== Saccharomyces cerevisiae NUP157, Nucleoporin NUP157 [P40064] ==

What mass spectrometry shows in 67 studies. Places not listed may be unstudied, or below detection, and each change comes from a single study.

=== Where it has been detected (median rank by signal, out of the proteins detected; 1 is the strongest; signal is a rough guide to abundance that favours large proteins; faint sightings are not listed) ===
meiotic cells	#1200 of 2600 (1 study)
cultured cells	#1400 of 3500 (51 studies, middle half 1100 to 1700)

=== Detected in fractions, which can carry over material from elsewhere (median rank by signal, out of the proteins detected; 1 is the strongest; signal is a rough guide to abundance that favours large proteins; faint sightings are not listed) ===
cultured cells, chromatin	#260 of 4300 (2 studies, 130 to 390)
cultured cells, nucleus	#320 of 3400 (1 study)
cultured cells, ER membranes, Elo3 immunoisolation	#260 of 2100 (1 study)
cultured cells, 6,000 g pellet	#370 of 4000 (1 study)
cultured cells, ribosomes	#260 of 1900 (1 study)
cultured cells, mitochondria	#310 of 2200 (2 studies)
cultured cells, crude membranes	#420 of 3500 (1 study)
cultured cells, carbonate-washed membranes	#400 of 2900 (1 study)
cultured cells, vacuoles	#320 of 1200 (2 studies, 310 to 340)
cultured cells, vacuolar membrane	#490 of 2600 (1 study)
cultured cells, ER membranes, Rtn1 immunoisolation	#400 of 1600 (1 study)
cultured cells, 3,000 g pellet	#730 of 3900 (1 study)
cultured cells, insoluble fraction	#650 of 3000 (2 studies, 590 to 710)
cultured cells, 1,000 g pellet	#1100 of 3900 (1 study)
cultured cells, 12,000 g pellet	#1100 of 3600 (1 study)

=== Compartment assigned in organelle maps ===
nuclear envelope	yeast cells

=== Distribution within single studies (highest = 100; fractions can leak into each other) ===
fractions of cultured cells: ER membranes, Rtn1 immunoisolation 100, carbonate-washed membranes 62, crude membranes 55, whole 39
fractions of cultured cells: 6,000 g pellet 100, 3,000 g pellet 50, 1,000 g pellet 30, 12,000 g pellet 21, down to 24,000 g pellet 1

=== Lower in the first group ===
Zeocin vs untreated, in wild-type cells, in chromatin fraction of alpha-factor G1-arrested Saccharomyces cerevisiae cells: 1.9x (n=3)
42 °C for 60 min vs 25 °C, Hsf1-depleted Msn2/4-deleted cells, in Saccharomyces cerevisiae cells: 2.2x (n=3)
37 °C for 60 min vs 25 °C, Hsf1-depleted Msn2/4-deleted cells, in Saccharomyces cerevisiae cells: 1.6x (n=3)
PAN3 deletion vs wild type, in Saccharomyces cerevisiae cells: 1.7x (n=4)
desiccated and rehydrated soluble fraction vs total lysate, in clarified lysate of Saccharomyces cerevisiae BY4742 cells from log-phase culture: 2.2x (n=3)

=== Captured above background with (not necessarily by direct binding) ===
eGFP-Atg8 pull-down vs untagged control, in anti-GFP pull-downs from rapamycin-treated Saccharomyces cerevisiae cells: 2.2x (n=4)
His-Hsc82 pull-down vs untagged strain pull-down, in cobalt-affinity pull-downs from UV-irradiated Saccharomyces cerevisiae W303 cells: 2.8x (n=3)
intermembrane space APEX vs no APEX, wild type, in streptavidin pull-downs of biotinylated proteins from isolated mitochondria of Saccharomyces cerevisiae: quantified only in WT IMS-APEX (n=4)

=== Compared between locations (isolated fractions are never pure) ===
pellet vs supernatant fraction, unstressed, in high-speed sedimentation fractions of cross-linked lysate of Saccharomyces cerevisiae cells expressing Myc-tagged Tpk3: 9.1x higher (n=3)
Elo3-isolated ER membranes vs whole cell lysate, in Saccharomyces cerevisiae cells expressing Elo3 bait grown in SCD complete medium: 3.2x higher (n=3)
Rtn1-isolated ER membranes vs whole cell lysate, in Saccharomyces cerevisiae cells expressing Rtn1 bait grown in SCD complete medium: 2.6x higher (n=3)

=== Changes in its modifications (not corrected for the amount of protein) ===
S1250 phosphorylation (P40064): starvation vs exponential growth, in Saccharomyces cerevisiae BY4741 cells: 3.6x higher (n=2)
T4 phosphorylation (P40064): rim15 deletion vs wild type, both treated with rapamycin for 1 h, in Saccharomyces cerevisiae cells grown in synthetic dextrose complete medium: 2.2x lower (n=3)